**OSJNBb0062P14.116-1 (ORMDL2), Oryza sativa**

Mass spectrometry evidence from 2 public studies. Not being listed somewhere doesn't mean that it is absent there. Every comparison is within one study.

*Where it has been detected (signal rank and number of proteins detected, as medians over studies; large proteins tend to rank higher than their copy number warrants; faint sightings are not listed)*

seed; no. 3100 of 6000 (1 study)
leaf; no. 4600 of 7500 (1 study)

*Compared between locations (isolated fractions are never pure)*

seed vs leaf [Oryza sativa]: 2.9-fold higher (n=3)